**Drosophila melanogaster Endonuclease (EndoG)**

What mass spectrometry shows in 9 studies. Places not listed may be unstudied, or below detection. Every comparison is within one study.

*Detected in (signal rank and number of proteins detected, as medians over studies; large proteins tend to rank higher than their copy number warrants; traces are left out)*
• flight muscle  no. 820 of 2200 (1 study)
• S2R+ cells  no. 2000 of 4200 (1 study)
• head  no. 2500 of 5300 (3 studies, 2100 to 2600)
• testis  no. 2800 of 5700 (1 study)
• prepupa  no. 3400 of 6900 (1 study)

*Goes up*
• dissected guts of adult male Drosophila melanogaster; P. entomophila infection (6 h) vs uninfected: 2.2× (n=5)
• dissected guts of adult male Drosophila melanogaster; P. entomophila infection (16 h) vs uninfected: 2.4× (n=5)
• dissected guts of adult female Drosophila melanogaster; P. entomophila infection (16 h) vs uninfected: 1.7× (n=5)

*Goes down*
• indirect flight muscles of adult Drosophila melanogaster; salm knockdown vs wild type: 2.1× (n=2)

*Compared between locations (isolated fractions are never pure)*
• Drosophila melanogaster; jump muscle vs flight muscle: 5.5× lower (n=2)